Danio rerio casq1a, Calsequestrin [A0A0R4IKE0]

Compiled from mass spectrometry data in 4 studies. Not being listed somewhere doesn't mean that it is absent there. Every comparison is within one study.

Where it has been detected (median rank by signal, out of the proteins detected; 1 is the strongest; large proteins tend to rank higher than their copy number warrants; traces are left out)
- larval trunk — #230 of 5700 (1 study)
- larva — #580 of 1300 (1 study)
- embryo — #790 of 1500 (1 study)

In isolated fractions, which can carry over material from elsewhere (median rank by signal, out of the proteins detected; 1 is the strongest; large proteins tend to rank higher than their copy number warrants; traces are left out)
- skeletal muscle, mitochondria — #13 of 1100 (1 study)